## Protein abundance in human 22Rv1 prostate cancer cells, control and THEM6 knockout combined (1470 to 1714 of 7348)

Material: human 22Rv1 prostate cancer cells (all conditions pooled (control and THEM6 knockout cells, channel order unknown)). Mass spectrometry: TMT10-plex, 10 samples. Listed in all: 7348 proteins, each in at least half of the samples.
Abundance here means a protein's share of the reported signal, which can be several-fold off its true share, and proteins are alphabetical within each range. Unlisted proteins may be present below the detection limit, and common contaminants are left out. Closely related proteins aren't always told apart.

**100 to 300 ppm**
- AASDHPPT L-aminoadipate-semialdehyde dehydrogenase-phosphopantetheinyl transferase [Q9NRN7]
- ABHD10 Palmitoyl-protein thioesterase ABHD10, mitochondrial [Q9NUJ1]
- ACAP2 Arf-GAP with coiled-coil, ANK repeat and PH domain-containing protein 2 [Q15057]
- ACTL6A Actin-like protein 6A [O96019]
- AKAP1 A-kinase anchor protein 1, mitochondrial [Q92667]
- AKT1 RAC-alpha serine/threonine-protein kinase [P31749]
- ALDH6A1 Methylmalonate-semialdehyde/malonate-semialdehyde dehydrogenase [acylating], mitochondrial [Q02252]
- ARFGAP1 ADP-ribosylation factor GTPase-activating protein 1 [Q8N6T3]
- ARFIP2 Arfaptin-2 [P53365]
- ARHGAP35 Rho GTPase-activating protein 35 [Q9NRY4]
- ARID4B AT-rich interactive domain-containing protein 4B [Q4LE39]
- ARMT1 Damage-control phosphatase ARMT1 [Q9H993]
- ARPC3 Actin-related protein 2/3 complex subunit 3 [O15145]
- ARPC5 Actin-related protein 2/3 complex subunit 5 [O15511]
- ARVCF Splicing regulator ARVCF [O00192]
- ASH2L Set1/Ash2 histone methyltransferase complex subunit ASH2 [Q9UBL3]
- ATP1B1 Sodium/potassium-transporting ATPase subunit beta-1 [P05026]
- ATP6V0D1 V-type proton ATPase subunit d 1 [P61421]
- ATP6V1B2 V-type proton ATPase subunit B, brain isoform [P21281]
- ATRX Transcriptional regulator ATRX [P46100]
- ATXN10 Ataxin-10 [Q9UBB4]
- BAG5 BAG family molecular chaperone regulator 5 [Q9UL15]
- BMS1 Ribosome biogenesis protein BMS1 homolog [Q14692]
- BOLA2 BolA-like protein 2 [Q9H3K6]
- BPNT1 3'(2'),5'-bisphosphate nucleotidase 1 [O95861]
- BRD4 Bromodomain-containing protein 4 [O60885]
- CARM1 Histone-arginine methyltransferase CARM1 [Q86X55]
- CAT Catalase [P04040]
- CCZ1/CCZ1B Vacuolar fusion protein CCZ1 homolog [P86791]
- CDK2 Cyclin-dependent kinase 2 [P24941]
- CEP170B Centrosomal protein of 170 kDa protein B [Q9Y4F5]
- CERT1 Ceramide transfer protein [Q9Y5P4]
- CFDP1 Craniofacial development protein 1 [Q9UEE9]
- CGGBP1 CGG triplet repeat-binding protein 1 [Q9UFW8]
- CHMP7 Charged multivesicular body protein 7 [Q8WUX9]
- CIAPIN1 Anamorsin [Q6FI81]
- CISD2 CDGSH iron-sulfur domain-containing protein 2 [Q8N5K1]
- CLPTM1 Putative lipid scramblase CLPTM1 [O96005]
- COG3 Conserved oligomeric Golgi complex subunit 3 [Q96JB2]
- COX6C Cytochrome c oxidase subunit 6C [P09669]
- CPD Carboxypeptidase D [O75976]
- CPT1A Carnitine O-palmitoyltransferase 1, liver isoform [P50416]
- CRABP2 Cellular retinoic acid-binding protein 2 [P29373]
- CRTC2 CREB-regulated transcription coactivator 2 [Q53ET0]
- CTAG1A Cancer/testis antigen 1 [P78358]
- DAZAP1 DAZ-associated protein 1 [Q96EP5]
- DERA Deoxyribose-phosphate aldolase [Q9Y315]
- DHODH Dihydroorotate dehydrogenase (quinone), mitochondrial [Q02127]
- DPM1 Dolichol-phosphate mannosyltransferase subunit 1 [O60762]
- ECI1 Enoyl-CoA delta isomerase 1, mitochondrial [P42126]
- EIF3J Eukaryotic translation initiation factor 3 subunit J [O75822]
- ELAC2 Zinc phosphodiesterase ELAC protein 2 [Q9BQ52]
- ELOC Elongin-C [Q15369]
- ELP1 Elongator complex protein 1 [O95163]
- EMC1 ER membrane protein complex subunit 1 [Q8N766]
- EPHA4 Ephrin type-A receptor 4 [P54764]
- ERCC2 General transcription and DNA repair factor IIH helicase subunit XPD [P18074]
- ERG28 Ergosterol biosynthetic protein 28 homolog [Q9UKR5]
- ERO1A ERO1-like protein alpha [Q96HE7]
- ETFDH Electron transfer flavoprotein-ubiquinone oxidoreductase, mitochondrial [Q16134]
- EWSR1 RNA-binding protein EWS [Q01844]
- EXOC4 Exocyst complex component 4 [Q96A65]
- EXOSC9 Exosome complex component RRP45 [Q06265]
- FAM83H Protein FAM83H [Q6ZRV2]
- FECH Ferrochelatase, mitochondrial [P22830]
- FN3K Fructosamine-3-kinase [Q9H479]
- G6PD Glucose-6-phosphate 1-dehydrogenase [P11413]
- GOSR1 Golgi SNAP receptor complex member 1 [O95249]
- GRB2 Growth factor receptor-bound protein 2 [P62993]
- GRIPAP1 GRIP1-associated protein 1 [Q4V328]
- GSDMD Gasdermin-D [P57764]
- GUCY1A2 Guanylate cyclase soluble subunit alpha-2 [P33402]
- GYS1 Glycogen [starch] synthase, muscle [P13807]
- HAGH Hydroxyacylglutathione hydrolase, mitochondrial [Q16775]
- HDAC1 Histone deacetylase 1 [Q13547]
- HEATR6 HEAT repeat-containing protein 6 [Q6AI08]
- HIP1 Huntingtin-interacting protein 1 [O00291]
- HLTF Helicase-like transcription factor [Q14527]
- HMGB3 High mobility group protein B3 [O15347]
- HSD17B11 Estradiol 17-beta-dehydrogenase 11 [Q8NBQ5]
- ILKAP Integrin-linked kinase-associated serine/threonine phosphatase 2C [Q9H0C8]
- IMPDH1 Inosine-5'-monophosphate dehydrogenase 1 [P20839]
- INF2 Inverted formin-2 [Q27J81]
- INTS1 Integrator complex subunit 1 [Q8N201]
- INTS3 Integrator complex subunit 3 [Q68E01]
- IPO8 Importin-8 [O15397]
- IRF2BP1 Interferon regulatory factor 2-binding protein 1 [Q8IU81]
- IRS2 Insulin receptor substrate 2 [Q9Y4H2]
- ITPK1 Inositol-tetrakisphosphate 1-kinase [Q13572]
- JPT2 Jupiter microtubule associated homolog 2 [Q9H910]
- KDM3B Lysine-specific demethylase 3B [Q7LBC6]
- KIF15 Kinesin-like protein KIF15 [Q9NS87]
- KIF21A Kinesin-like protein KIF21A [Q7Z4S6]
- KPNA4 Importin subunit alpha-3 [O00629]
- KRI1 Protein KRI1 homolog [Q8N9T8]
- L1RE1 LINE-1 retrotransposable element ORF1 protein [Q9UN81]
- LAD1 Ladinin-1 [O00515]
- LGALS1 Galectin-1 [P09382]
- LIG3 DNA ligase 3 [P49916]
- LRSAM1 E3 ubiquitin-protein ligase LRSAM1 [Q6UWE0]
- LSM3 U6 snRNA-associated Sm-like protein LSm3 [P62310]
- LSM7 U6 snRNA-associated Sm-like protein LSm7 [Q9UK45]
- LUZP1 Leucine zipper protein 1 [Q86V48]
- LZTFL1 Leucine zipper transcription factor-like protein 1 [Q9NQ48]
- ME1 NADP-dependent malic enzyme [P48163]
- ME2 NAD-dependent malic enzyme, mitochondrial [P23368]
- METTL3 N(6)-adenosine-methyltransferase catalytic subunit METTL3 [Q86U44]
- MICAL1 [F-actin]-monooxygenase MICAL1 [Q8TDZ2]
- MIEN1 Migration and invasion enhancer 1 [Q9BRT3]
- MLH1 DNA mismatch repair protein Mlh1 [P40692]
- MOV10 Helicase MOV-10 [Q9HCE1]
- MRPL1 Large ribosomal subunit protein uL1m [Q9BYD6]
- MRPL21 Large ribosomal subunit protein bL21m [Q7Z2W9]
- MRPL28 Large ribosomal subunit protein bL28m [Q13084]
- MRPL43 Large ribosomal subunit protein mL43 [Q8N983]
- MRPS2 Small ribosomal subunit protein uS2m [Q9Y399]
- MRPS25 Small ribosomal subunit protein mS25 [P82663]
- MRPS28 Small ribosomal subunit protein bS1m [Q9Y2Q9]
- NAA25 N-alpha-acetyltransferase 25, NatB auxiliary subunit [Q14CX7]
- NAE1 NEDD8-activating enzyme E1 regulatory subunit [Q13564]
- NAP1L4 Nucleosome assembly protein 1-like 4 [Q99733]
- NAV1 Neuron navigator 1 [Q8NEY1]
- NCAPH Condensin complex subunit 2 [Q15003]
- NDUFA12 NADH dehydrogenase [ubiquinone] 1 alpha subcomplex subunit 12 [Q9UI09]
- NECAP1 Adaptin ear-binding coat-associated protein 1 [Q8NC96]
- NEDD4L E3 ubiquitin-protein ligase NEDD4-like [Q96PU5]
- NELFCD Negative elongation factor C/D [Q8IXH7]
- NIPBL Nipped-B-like protein [Q6KC79]
- NSDHL Sterol-4-alpha-carboxylate 3-dehydrogenase, decarboxylating [Q15738]
- NUDT5 ADP-sugar pyrophosphatase [Q9UKK9]
- NUF2 Kinetochore protein Nuf2 [Q9BZD4]
- NUP160 Nuclear pore complex protein Nup160 [Q12769]
- NUP214 Nuclear pore complex protein Nup214 [P35658]
- NUP58 Nucleoporin p58/p45 [Q9BVL2]
- OSBPL8 Oxysterol-binding protein-related protein 8 [Q9BZF1]
- OTUB1 Ubiquitin thioesterase OTUB1 [Q96FW1]
- OTULIN Ubiquitin thioesterase otulin [Q96BN8]
- PACSIN1 Protein kinase C and casein kinase substrate in neurons protein 1 [Q9BY11]
- PAK4 Serine/threonine-protein kinase PAK 4 [O96013]
- PAWR PRKC apoptosis WT1 regulator protein [Q96IZ0]
- PCNT Pericentrin [O95613]
- PCYT1A Choline-phosphate cytidylyltransferase A [P49585]
- PGP Glycerol-3-phosphate phosphatase [A6NDG6]
- PHF3 PHD finger protein 3 [Q92576]
- PHRF1 PHD and RING finger domain-containing protein 1 [Q9P1Y6]
- PMM2 Phosphomannomutase 2 [O15305]
- PMPCB Mitochondrial-processing peptidase subunit beta [O75439]
- POGZ Pogo transposable element with ZNF domain [Q7Z3K3]
- POLA1 DNA polymerase alpha catalytic subunit [P09884]
- POLR3D DNA-directed RNA polymerase III subunit RPC4 [P05423]
- PPAN Suppressor of SWI4 1 homolog [Q9NQ55]
- PPIG Peptidyl-prolyl cis-trans isomerase G [Q13427]
- PPP1CA Serine/threonine-protein phosphatase PP1-alpha catalytic subunit [P62136]
- PPP2R5D Serine/threonine-protein phosphatase 2A 56 kDa regulatory subunit delta isoform [Q14738]
- PPP4R2 Serine/threonine-protein phosphatase 4 regulatory subunit 2 [Q9NY27]
- PREX2 Phosphatidylinositol 3,4,5-trisphosphate-dependent Rac exchanger 2 protein [Q70Z35]
- PRKAA1 5'-AMP-activated protein kinase catalytic subunit alpha-1 [Q13131]
- PRKAR1A cAMP-dependent protein kinase type I-alpha regulatory subunit [P10644]
- PRKCD Protein kinase C delta type [Q05655]
- PSMB5 Proteasome subunit beta type-5 [P28074]
- PSPH Phosphoserine phosphatase [P78330]
- PTCD3 Small ribosomal subunit protein mS39 [Q96EY7]
- PTPRF Receptor-type tyrosine-protein phosphatase F [P10586]
- PYCR2 Pyrroline-5-carboxylate reductase 2 [Q96C36]
- RAB13 Ras-related protein Rab-13 [P51153]
- RABEP1 Rab GTPase-binding effector protein 1 [Q15276]
- RAD21 Double-strand-break repair protein rad21 homolog [O60216]
- RBBP4 Histone-binding protein RBBP4 [Q09028]
- RBM27 RNA-binding protein 27 [Q9P2N5]
- RHEB GTP-binding protein Rheb [Q15382]
- RHOG Rho-related GTP-binding protein RhoG [P84095]
- RMDN1 Regulator of microtubule dynamics protein 1 [Q96DB5]
- RMDN3 Regulator of microtubule dynamics protein 3 [Q96TC7]
- RPL22L1 Ribosomal protein eL22-like [Q6P5R6]
- RPL32 Large ribosomal subunit protein eL32 [P62910]
- RPS26/RPS26P11 Small ribosomal subunit protein eS26 [P62854]
- RPS4Y1 Small ribosomal subunit protein eS4, Y isoform 1 [P22090]
- RPS6KA1 Ribosomal protein S6 kinase alpha-1 [Q15418]
- RRP15 RRP15-like protein [Q9Y3B9]
- RSF1 Remodeling and spacing factor 1 [Q96T23]
- RTN1 Reticulon-1 [Q16799]
- SBNO1 Protein strawberry notch homolog 1 [A3KN83]
- SCAF8 SR-related and CTD-associated factor 8 [Q9UPN6]
- SCARB2 Lysosome membrane protein 2 [Q14108]
- SEC24C Protein transport protein Sec24C [P53992]
- SEH1L Nucleoporin SEH1 [Q96EE3]
- SERPINB6 Serpin B6 [P35237]
- SF3B4 Splicing factor 3B subunit 4 [Q15427]
- SH2D4A SH2 domain-containing protein 4A [Q9H788]
- SH3BGRL Adapter SH3BGRL [O75368]
- SLC12A2 Solute carrier family 12 member 2 [P55011]
- SLC27A2 Long-chain fatty acid transport protein 2 [O14975]
- SLC9A1 Sodium/hydrogen exchanger 1 [P19634]
- SLTM SAFB-like transcription modulator [Q9NWH9]
- SMARCE1 SWI/SNF-related matrix-associated actin-dependent regulator of chromatin subfamily E member 1 [Q969G3]
- SNX3 Sorting nexin-3 [O60493]
- SORD Sorbitol dehydrogenase [Q00796]
- SRPK1 SRSF protein kinase 1 [Q96SB4]
- SRSF10 Serine/arginine-rich splicing factor 10 [O75494]
- SRSF4 Serine/arginine-rich splicing factor 4 [Q08170]
- SSH3 Protein phosphatase Slingshot homolog 3 [Q8TE77]
- STAM Signal transducing adapter molecule 1 [Q92783]
- STX12 Syntaxin-12 [Q86Y82]
- SUGP1 SURP and G-patch domain-containing protein 1 [Q8IWZ8]
- TBL2 Transducin beta-like protein 2 [Q9Y4P3]
- TELO2 Telomere length regulation protein TEL2 homolog [Q9Y4R8]
- THOC3 THO complex subunit 3 [Q96J01]
- TLN2 Talin-2 [Q9Y4G6]
- TMEM109 Voltage-gated monoatomic cation channel TMEM109 [Q9BVC6]
- TMEM214 Transmembrane protein 214 [Q6NUQ4]
- TMEM43 Transmembrane protein 43 [Q9BTV4]
- TMX2 Thioredoxin-related transmembrane protein 2 [Q9Y320]
- TMX3 Protein disulfide-isomerase TMX3 [Q96JJ7]
- TNRC18 Trinucleotide repeat-containing gene 18 protein [O15417]
- TOMM7 Mitochondrial import receptor subunit TOM7 homolog [Q9P0U1]
- TPT1 Translationally-controlled tumor protein [P13693]
- TRA2B Transformer-2 protein homolog beta [P62995]
- TRAPPC3 Trafficking protein particle complex subunit 3 [O43617]
- TRNT1 CCA tRNA nucleotidyltransferase 1, mitochondrial [Q96Q11]
- TSFM Elongation factor Ts, mitochondrial [P43897]
- TSG101 Tumor susceptibility gene 101 protein [Q99816]
- TTC1 Tetratricopeptide repeat protein 1 [Q99614]
- TTC19 Tetratricopeptide repeat protein 19, mitochondrial [Q6DKK2]
- TTC27 Tetratricopeptide repeat protein 27 [Q6P3X3]
- TXN2 Thioredoxin, mitochondrial [Q99757]
- UACA Uveal autoantigen with coiled-coil domains and ankyrin repeats [Q9BZF9]
- UBA3 NEDD8-activating enzyme E1 catalytic subunit [Q8TBC4]
- UBA6 Ubiquitin-like modifier-activating enzyme 6 [A0AVT1]
- UBE2I SUMO-conjugating enzyme UBC9 [P63279]
- UBE2V2 Ubiquitin-conjugating enzyme E2 variant 2 [Q15819]
- UBE3C Ubiquitin-protein ligase E3C [Q15386]
- UBXN4 UBX domain-containing protein 4 [Q92575]
- UBXN7 UBX domain-containing protein 7 [O94888]
- UPF2 Regulator of nonsense transcripts 2 [Q9HAU5]
- USP9X Ubiquitin carboxyl-terminal hydrolase 9X [Q93008]
- UTP25 U3 small nucleolar RNA-associated protein 25 homolog [Q68CQ4]
- WASHC4 WASH complex subunit 4 [Q2M389]
- WDR12 Ribosome biogenesis protein WDR12 [Q9GZL7]
- WDR18 WD repeat-containing protein 18 [Q9BV38]
- WDR36 WD repeat-containing protein 36 [Q8NI36]
- WDR82 WD repeat-containing protein 82 [Q6UXN9]
- YARS2 Tyrosine--tRNA ligase, mitochondrial [Q9Y2Z4]
- YTHDC1 YTH domain-containing protein 1 [Q96MU7]
- ZCCHC8 Zinc finger CCHC domain-containing protein 8 [Q6NZY4]
- ZWILCH Protein zwilch homolog [Q9H900]